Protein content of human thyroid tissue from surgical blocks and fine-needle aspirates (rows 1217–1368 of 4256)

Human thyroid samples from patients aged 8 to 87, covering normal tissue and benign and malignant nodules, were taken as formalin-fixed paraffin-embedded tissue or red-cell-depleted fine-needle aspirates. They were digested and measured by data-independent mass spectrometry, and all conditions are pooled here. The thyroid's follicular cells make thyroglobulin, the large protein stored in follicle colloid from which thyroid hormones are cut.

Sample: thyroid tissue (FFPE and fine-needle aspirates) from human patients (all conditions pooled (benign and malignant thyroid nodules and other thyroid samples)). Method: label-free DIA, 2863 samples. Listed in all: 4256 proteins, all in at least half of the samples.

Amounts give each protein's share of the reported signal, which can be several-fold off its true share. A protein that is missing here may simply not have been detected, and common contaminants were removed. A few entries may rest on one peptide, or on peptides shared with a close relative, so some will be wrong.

- Aminoacyl tRNA synthase complex-interacting multifunctional protein 1 (AIMP1) [Q12904]: 73 ppm, seen in 2833 of 2863
- Adenosine kinase (ADK) [P55263]: 73 ppm, seen in 2758 of 2863
- Eukaryotic translation initiation factor 4 gamma 2 (EIF4G2) [P78344]: 73 ppm, seen in 2824 of 2863
- Tubulin polymerization-promoting protein family member 3 (TPPP3) [Q9BW30]: 72 ppm, seen in 2588 of 2863
- Proteasomal ubiquitin receptor ADRM1 (ADRM1) [Q16186]: 72 ppm, seen in 2562 of 2863
- Flotillin-2 (FLOT2) [Q14254]: 72 ppm, seen in 2862 of 2863
- Serine/arginine repetitive matrix protein 2 (SRRM2) [Q9UQ35]: 72 ppm, seen in 2556 of 2863
- Barrier-to-autointegration factor (BANF1) [O75531]: 72 ppm, seen in 2705 of 2863
- Phosphatidylinositol-binding clathrin assembly protein (PICALM) [Q13492]: 72 ppm, seen in 2831 of 2863
- Mitochondrial import receptor subunit TOM70 (TOMM70) [O94826]: 72 ppm, seen in 2856 of 2863
- Inositol monophosphatase 1 (IMPA1) [P29218]: 72 ppm, seen in 2604 of 2863
- Ras-related GTP-binding protein A (RRAGA) [Q7L523]: 72 ppm, seen in 2778 of 2863
- 26S proteasome regulatory subunit 6B (PSMC4) [P43686]: 72 ppm, seen in 2846 of 2863
- GTPase KRas (KRAS) [P01116]: 72 ppm, seen in 2758 of 2863
- Serine/threonine-protein phosphatase 2A 55 kDa regulatory subunit B alpha isoform (PPP2R2A) [P63151]: 72 ppm, seen in 2852 of 2863
- Cell cycle and apoptosis regulator protein 2 (CCAR2) [Q8N163]: 72 ppm, seen in 2841 of 2863
- Enoyl-CoA hydratase domain-containing protein 2, mitochondrial (ECHDC2) [Q86YB7]: 71 ppm, seen in 2684 of 2863
- COP9 signalosome complex subunit 1 (GPS1) [Q13098]: 71 ppm, seen in 2859 of 2863
- HLA class II histocompatibility antigen gamma chain (CD74) [P04233]: 71 ppm, seen in 2739 of 2863
- Acyl-protein thioesterase 2 (LYPLA2) [O95372]: 71 ppm, seen in 2754 of 2863
- Alanine--tRNA ligase, cytoplasmic (AARS1) [P49588]: 71 ppm, seen in 2842 of 2863
- Synaptophysin-like protein 1 (SYPL1) [Q16563]: 71 ppm, seen in 2803 of 2863
- PDZ and LIM domain protein 4 (PDLIM4) [P50479]: 71 ppm, seen in 2663 of 2863
- NADPH:adrenodoxin oxidoreductase, mitochondrial (FDXR) [P22570]: 71 ppm, seen in 2818 of 2863
- 26S proteasome non-ATPase regulatory subunit 4 (PSMD4) [P55036]: 71 ppm, seen in 2837 of 2863
- Rho-related GTP-binding protein RhoG (RHOG) [P84095]: 71 ppm, seen in 2722 of 2863
- Protein transport protein Sec61 subunit beta (SEC61B) [P60468]: 70 ppm, seen in 2654 of 2863
- Endoplasmic reticulum-Golgi intermediate compartment protein 1 (ERGIC1) [Q969X5]: 70 ppm, seen in 2854 of 2863
- Glycine--tRNA ligase (GARS1) [P41250]: 70 ppm, seen in 2850 of 2863
- Splicing factor 3A subunit 1 (SF3A1) [Q15459]: 70 ppm, seen in 2853 of 2863
- Sulfite oxidase, mitochondrial (SUOX) [P51687]: 70 ppm, seen in 2472 of 2863
- Dolichyl-diphosphooligosaccharide--protein glycosyltransferase subunit STT3B (STT3B) [Q8TCJ2]: 70 ppm, seen in 2855 of 2863
- AP-1 complex subunit gamma-1 (AP1G1) [O43747]: 70 ppm, seen in 2852 of 2863
- Heterogeneous nuclear ribonucleoprotein A/B (HNRNPAB) [Q99729]: 70 ppm, seen in 2834 of 2863
- Splicing factor 1 (SF1) [Q15637]: 70 ppm, seen in 2814 of 2863
- Zinc-alpha-2-glycoprotein (AZGP1) [P25311]: 70 ppm, seen in 2785 of 2863
- Sec1 family domain-containing protein 1 (SCFD1) [Q8WVM8]: 70 ppm, seen in 2851 of 2863
- Selenoprotein H (SELENOH) [Q8IZQ5]: 70 ppm, seen in 2769 of 2863
- Protein kinase C and casein kinase substrate in neurons protein 2 (PACSIN2) [Q9UNF0]: 69 ppm, seen in 2858 of 2863
- Phenylalanine--tRNA ligase alpha subunit (FARSA) [Q9Y285]: 69 ppm, seen in 2849 of 2863
- Structural maintenance of chromosomes protein 1A (SMC1A) [Q14683]: 69 ppm, seen in 2860 of 2863
- S-methyl-5'-thioadenosine phosphorylase (MTAP) [Q13126]: 69 ppm, seen in 2791 of 2863
- Eukaryotic translation initiation factor 3 subunit L (EIF3L) [Q9Y262]: 69 ppm, seen in 2846 of 2863
- Hydroxyacylglutathione hydrolase, mitochondrial (HAGH) [Q16775]: 69 ppm, seen in 2834 of 2863
- ATP synthase peripheral stalk subunit F6, mitochondrial (ATP5PF) [P18859]: 69 ppm, seen in 2630 of 2863
- Complex I assembly factor ACAD9, mitochondrial (ACAD9) [Q9H845]: 69 ppm, seen in 2844 of 2863
- Fumarylacetoacetase (FAH) [P16930]: 69 ppm, seen in 2825 of 2863
- Dynactin subunit 1 (DCTN1) [Q14203]: 69 ppm, seen in 2857 of 2863
- m7GpppX diphosphatase (DCPS) [Q96C86]: 69 ppm, seen in 2808 of 2863
- SWI/SNF complex subunit SMARCC2 (SMARCC2) [Q8TAQ2]: 69 ppm, seen in 2857 of 2863
- Tryptase beta-2 (TPSB2) [P20231]: 69 ppm, seen in 2401 of 2863
- Hepatocyte growth factor-regulated tyrosine kinase substrate (HGS) [O14964]: 69 ppm, seen in 2850 of 2863
- Eukaryotic translation initiation factor 4 gamma 1 (EIF4G1) [Q04637]: 69 ppm, seen in 2862 of 2863
- Chromodomain-helicase-DNA-binding protein 4 (CHD4) [Q14839]: 69 ppm, seen in 2843 of 2863
- Casein kinase II subunit beta (CSNK2B) [P67870]: 68 ppm, seen in 2801 of 2863
- Sorting nexin-9 (SNX9) [Q9Y5X1]: 68 ppm, seen in 2851 of 2863
- Structural maintenance of chromosomes protein 3 (SMC3) [Q9UQE7]: 68 ppm, seen in 2853 of 2863
- MYG1 exonuclease (MYG1) [Q9HB07]: 68 ppm, seen in 2789 of 2863
- 26S proteasome non-ATPase regulatory subunit 13 (PSMD13) [Q9UNM6]: 68 ppm, seen in 2855 of 2863
- BUB3-interacting and GLEBS motif-containing protein ZNF207 (ZNF207) [O43670]: 68 ppm, seen in 2669 of 2863
- Kinesin-1 heavy chain (KIF5B) [P33176]: 68 ppm, seen in 2858 of 2863
- Pre-B-cell leukemia transcription factor-interacting protein 1 (PBXIP1) [Q96AQ6]: 68 ppm, seen in 2839 of 2863
- Triokinase/FMN cyclase (TKFC) [Q3LXA3]: 68 ppm, seen in 2836 of 2863
- Sorting nexin-1 (SNX1) [Q13596]: 68 ppm, seen in 2822 of 2863
- Ubiquilin-1 (UBQLN1) [Q9UMX0]: 68 ppm, seen in 2839 of 2863
- Endoplasmic reticulum metallopeptidase 1 (ERMP1) [Q7Z2K6]: 68 ppm, seen in 2831 of 2863
- UBX domain-containing protein 1 (UBXN1) [Q04323]: 68 ppm, seen in 2756 of 2863
- Stromal interaction molecule 1 (STIM1) [Q13586]: 67 ppm, seen in 2849 of 2863
- Double-stranded RNA-specific adenosine deaminase (ADAR) [P55265]: 67 ppm, seen in 2840 of 2863
- Hepatoma-derived growth factor-related protein 3 (HDGFL3) [Q9Y3E1]: 67 ppm, seen in 2804 of 2863
- Coronin-1C (CORO1C) [Q9ULV4]: 67 ppm, seen in 2857 of 2863
- Dipeptidyl peptidase 4 (DPP4) [P27487]: 67 ppm, seen in 2605 of 2863
- Protein phosphatase 1 regulatory subunit 12A (PPP1R12A) [O14974]: 67 ppm, seen in 2726 of 2863
- Protein lin-7 homolog C (LIN7C) [Q9NUP9]: 67 ppm, seen in 2840 of 2863
- Glutathione S-transferase LANCL1 (LANCL1) [O43813]: 67 ppm, seen in 2859 of 2863
- Propionyl-CoA carboxylase beta chain, mitochondrial (PCCB) [P05166]: 67 ppm, seen in 2827 of 2863
- Plasma membrane calcium-transporting ATPase 4 (ATP2B4) [P23634]: 67 ppm, seen in 2842 of 2863
- Transcription elongation factor A protein 1 (TCEA1) [P23193]: 67 ppm, seen in 2795 of 2863
- Signal transducer and activator of transcription 3 (STAT3) [P40763]: 67 ppm, seen in 2835 of 2863
- Succinate--CoA ligase [ADP/GDP-forming] subunit alpha, mitochondrial (SUCLG1) [P53597]: 67 ppm, seen in 2823 of 2863
- Fatty acid synthase (FASN) [P49327]: 67 ppm, seen in 2859 of 2863
- Charged multivesicular body protein 4b (CHMP4B) [Q9H444]: 67 ppm, seen in 2790 of 2863
- CD9 antigen (CD9) [P21926]: 67 ppm, seen in 2507 of 2863
- Proteasome subunit beta type-9 (PSMB9) [P28065]: 66 ppm, seen in 2829 of 2863
- Guanine nucleotide-binding protein G(i) subunit alpha-3 (GNAI3) [P08754]: 66 ppm, seen in 2710 of 2863
- Microtubule-associated protein 2 (MAP2) [P11137]: 66 ppm, seen in 2401 of 2863
- Nucleolar transcription factor 1 (UBTF) [P17480]: 66 ppm, seen in 2844 of 2863
- Deoxyuridine 5'-triphosphate nucleotidohydrolase, mitochondrial (DUT) [P33316]: 66 ppm, seen in 2763 of 2863
- Sorting nexin-12 (SNX12) [Q9UMY4]: 66 ppm, seen in 2792 of 2863
- Ras-related protein Rab-27A (RAB27A) [P51159]: 66 ppm, seen in 2808 of 2863
- Argininosuccinate lyase (ASL) [P04424]: 66 ppm, seen in 2816 of 2863
- Dynactin subunit 3 (DCTN3) [O75935]: 66 ppm, seen in 2759 of 2863
- Glycogen debranching enzyme (AGL) [P35573]: 66 ppm, seen in 2837 of 2863
- Medium-chain acyl-CoA ligase ACSF2, mitochondrial (ACSF2) [Q96CM8]: 66 ppm, seen in 2764 of 2863
- ADP-ribosylation factor 6 (ARF6) [P62330]: 66 ppm, seen in 2846 of 2863
- Eukaryotic translation initiation factor 3 subunit K (EIF3K) [Q9UBQ5]: 66 ppm, seen in 2836 of 2863
- Tyrosine--tRNA ligase, cytoplasmic (YARS1) [P54577]: 66 ppm, seen in 2855 of 2863
- N-acetyltaurine hydrolase (PTER) [Q96BW5]: 66 ppm, seen in 2634 of 2863
- Ras-related protein Rab-1A (RAB1A) [P62820]: 66 ppm, seen in 2850 of 2863
- NADH dehydrogenase [ubiquinone] 1 beta subcomplex subunit 10 (NDUFB10) [O96000]: 66 ppm
- Eukaryotic translation initiation factor 5 (EIF5) [P55010]: 66 ppm, seen in 2848 of 2863
- Charged multivesicular body protein 1b (CHMP1B) [Q7LBR1]: 65 ppm, seen in 2339 of 2863
- Ubiquitin-like protein NEDD8 (NEDD8) [Q15843]: 65 ppm, seen in 2609 of 2863
- Chitinase domain-containing protein 1 (CHID1) [Q9BWS9]: 65 ppm, seen in 2850 of 2863
- Cathepsin G (CTSG) [P08311]: 65 ppm, seen in 2770 of 2863
- U1 small nuclear ribonucleoprotein A (SNRPA) [P09012]: 65 ppm, seen in 2842 of 2863
- 3-oxoacyl-[acyl-carrier-protein] reductase (CBR4) [Q8N4T8]: 65 ppm, seen in 2643 of 2863
- Retinol dehydrogenase 11 (RDH11) [Q8TC12]: 65 ppm, seen in 2841 of 2863
- Astrocytic phosphoprotein PEA-15 (PEA15) [Q15121]: 65 ppm, seen in 2824 of 2863
- FACT complex subunit SSRP1 (SSRP1) [Q08945]: 65 ppm, seen in 2838 of 2863
- Complement C5 (C5) [P01031]: 65 ppm, seen in 2846 of 2863
- Immunoglobulin kappa variable 3D-15 (IGKV3D-15) [A0A087WSY6]: 65 ppm, seen in 2698 of 2863
- Methylcrotonoyl-CoA carboxylase subunit alpha, mitochondrial (MCCC1) [Q96RQ3]: 65 ppm, seen in 2762 of 2863
- Replication protein A 70 kDa DNA-binding subunit (RPA1) [P27694]: 65 ppm, seen in 2851 of 2863
- Reticulon-3 (RTN3) [O95197]: 65 ppm, seen in 2806 of 2863
- Eukaryotic translation initiation factor 3 subunit D (EIF3D) [O15371]: 65 ppm, seen in 2842 of 2863
- ERO1-like protein alpha (ERO1A) [Q96HE7]: 64 ppm, seen in 2845 of 2863
- 2',3'-cyclic-nucleotide 3'-phosphodiesterase (CNP) [P09543]: 64 ppm, seen in 2856 of 2863
- Proteasome subunit beta type-5 (PSMB5) [P28074]: 64 ppm, seen in 2821 of 2863
- Unconventional myosin-Ib (MYO1B) [O43795]: 64 ppm, seen in 2820 of 2863
- Integrin alpha-6 (ITGA6) [P23229]: 64 ppm, seen in 2829 of 2863
- Catechol O-methyltransferase (COMT) [P21964]: 64 ppm, seen in 2764 of 2863
- Cytoplasmic dynein 1 intermediate chain 2 (DYNC1I2) [Q13409]: 64 ppm, seen in 2849 of 2863
- Malignant T-cell-amplified sequence 1 (MCTS1) [Q9ULC4]: 64 ppm, seen in 2538 of 2863
- 26S proteasome non-ATPase regulatory subunit 12 (PSMD12) [O00232]: 64 ppm, seen in 2855 of 2863
- Proteasome subunit beta type-7 (PSMB7) [Q99436]: 64 ppm, seen in 2787 of 2863
- Ras-related protein Rab-10 (RAB10) [P61026]: 64 ppm, seen in 2847 of 2863
- Protein THEM6 (THEM6) [Q8WUY1]: 64 ppm, seen in 2830 of 2863
- Vacuolar protein sorting-associated protein 29 (VPS29) [Q9UBQ0]: 64 ppm, seen in 2778 of 2863
- Isochorismatase domain-containing protein 2 (ISOC2) [Q96AB3]: 64 ppm, seen in 2583 of 2863
- COP9 signalosome complex subunit 4 (COPS4) [Q9BT78]: 64 ppm, seen in 2848 of 2863
- Low-density lipoprotein receptor-related protein 2 (LRP2) [P98164]: 63 ppm, seen in 2684 of 2863
- Cytochrome c1, heme protein, mitochondrial (CYC1) [P08574]: 63 ppm, seen in 2834 of 2863
- Band 4.1-like protein 2 (EPB41L2) [O43491]: 63 ppm, seen in 2838 of 2863
- Regulator of chromosome condensation (RCC1) [P18754]: 63 ppm, seen in 2838 of 2863
- Protein transport protein Sec23B (SEC23B) [Q15437]: 63 ppm, seen in 2811 of 2863
- Ras-related protein Rab-21 (RAB21) [Q9UL25]: 63 ppm, seen in 2858 of 2863
- Prostacyclin synthase (PTGIS) [Q16647]: 63 ppm, seen in 2189 of 2863
- Retinol dehydrogenase 14 (RDH14) [Q9HBH5]: 63 ppm, seen in 2830 of 2863
- Poly(U)-binding-splicing factor PUF60 (PUF60) [Q9UHX1]: 63 ppm, seen in 2835 of 2863
- Leucine--tRNA ligase, cytoplasmic (LARS1) [Q9P2J5]: 63 ppm, seen in 2847 of 2863
- ATPase family gene 2 protein homolog B (AFG2B) [Q9BVQ7]: 63 ppm, seen in 1757 of 2863
- Lysophosphatidylserine lipase ABHD12 (ABHD12) [Q8N2K0]: 63 ppm, seen in 2787 of 2863
- Delta-1-pyrroline-5-carboxylate synthase (ALDH18A1) [P54886]: 63 ppm, seen in 2842 of 2863
- Endonuclease domain-containing 1 protein (ENDOD1) [O94919]: 63 ppm, seen in 2857 of 2863
- Nicotinamide N-methyltransferase (NNMT) [P40261]: 63 ppm, seen in 2274 of 2863
- Cell surface glycoprotein MUC18 (MCAM) [P43121]: 63 ppm, seen in 2752 of 2863
- Sorting and assembly machinery component 50 homolog (SAMM50) [Q9Y512]: 63 ppm, seen in 2853 of 2863
- V-type proton ATPase subunit d 1 (ATP6V0D1) [P61421]: 63 ppm, seen in 2845 of 2863
- U6 snRNA-associated Sm-like protein LSm8 (LSM8) [O95777]: 62 ppm, seen in 2698 of 2863
- Farnesyl pyrophosphate synthase (FDPS) [P14324]: 62 ppm, seen in 2811 of 2863
- Lactotransferrin (LTF) [P02788]: 62 ppm, seen in 2783 of 2863